## Proteins co-immunoprecipitated with wild-type BCL7A from human HBL-1 lymphoma cells, compared with IgG control

BCL7A is a small subunit of the SWI/SNF (BAF) chromatin-remodelling complex and is frequently mutated in diffuse large B-cell lymphoma. Mutations cluster in its first exon and at the splice donor site of the first intron. Here BCL7A was immunoprecipitated from HBL-1, a human DLBCL cell line, in cells carrying wild-type BCL7A. Proteins retained by the anti-BCL7A antibody were compared with those from a non-specific IgG control.

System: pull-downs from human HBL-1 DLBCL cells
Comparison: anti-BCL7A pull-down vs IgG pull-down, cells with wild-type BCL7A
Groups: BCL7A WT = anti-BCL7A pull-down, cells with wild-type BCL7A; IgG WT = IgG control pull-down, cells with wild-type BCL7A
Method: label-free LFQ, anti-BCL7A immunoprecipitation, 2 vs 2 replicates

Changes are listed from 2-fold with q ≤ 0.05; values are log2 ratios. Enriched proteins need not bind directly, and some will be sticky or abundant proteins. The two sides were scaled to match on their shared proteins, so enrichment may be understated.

Of 911 proteins compared, 31 were enriched.

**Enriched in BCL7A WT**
gene	name	log2 fold change	same direction in
SMARCA2	SWI/SNF-related matrix-associated actin-dependent regulator of chromatin subfamily A member 2	+10.8	2/2
SMARCC1	SWI/SNF complex subunit SMARCC1	+10.1	2/2
PBRM1	Protein polybromo-1	+9.3	2/2
PAWR	PRKC apoptosis WT1 regulator protein	+9.0	2/2
ACTL6A	Actin-like protein 6A	+8.9	2/2
SMARCC2	SWI/SNF complex subunit SMARCC2	+8.7	2/2
SMARCE1	SWI/SNF-related matrix-associated actin-dependent regulator of chromatin subfamily E member 1	+8.2	2/2
SMARCA4	SWI/SNF-related matrix-associated actin-dependent regulator of chromatin subfamily A member 4	+8.2	2/2
BICRAL	BRD4-interacting chromatin-remodeling complex-associated protein-like	+8.0	2/2
BCL7A	B-cell CLL/lymphoma 7 protein family member A	+7.8	2/2
BRD7	Bromodomain-containing protein 7	+7.6	2/2
ARID2	AT-rich interactive domain-containing protein 2	+7.0	2/2
ARID1A	AT-rich interactive domain-containing protein 1A	+6.5	2/2
SMARCD2	SWI/SNF-related matrix-associated actin-dependent regulator of chromatin subfamily D member 2	+5.7	2/2
CHD4	Chromodomain-helicase-DNA-binding protein 4	+3.9	2/2
CSNK2A1/CSNK2A3	Casein kinase II subunit alpha	+3.5	2/2
HDAC1	Histone deacetylase 1	+3.5	2/2
KPNA2	Importin subunit alpha-1	+2.9	2/2
KPNA3	Importin subunit alpha-4	+2.8	2/2
RBBP4	Histone-binding protein RBBP4	+2.7	2/2
CSNK2B	Casein kinase II subunit beta	+2.5	2/2

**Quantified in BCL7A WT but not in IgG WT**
gene	description	replicates detected
PHF10	PHD finger protein 10	2/2
BRD9	Bromodomain-containing protein 9	2/2
ACAP2	Arf-GAP with coiled-coil, ANK repeat and PH domain-containing protein 2	2/2
BICRA	BRD4-interacting chromatin-remodeling complex-associated protein	2/2
DPF3	Zinc finger protein DPF3	2/2
SNX18	Sorting nexin-18	2/2
FIP1L1	Pre-mRNA 3'-end-processing factor FIP1	2/2
ZBTB37	Zinc finger and BTB domain-containing protein 37	2/2
CCS	Copper chaperone for superoxide dismutase	2/2
PML	Protein PML	2/2

Most of the strongly enriched proteins are SWI/SNF subunits, although PAWR, a pro-apoptotic regulator, is also among them. These subunits include core ATPases and scaffolds (SMARCA2, SMARCA4, SMARCC1, SMARCC2, SMARCE1, ACTL6A), PBAF-specific subunits (PBRM1, ARID2, BRD7, PHF10), the canonical BAF subunit ARID1A and non-canonical GBAF components (BRD9, BICRA, BICRAL). Weaker enrichment of CHD4, HDAC1 and RBBP4 (NuRD components) and of both casein kinase 2 subunits points to additional or indirect associations.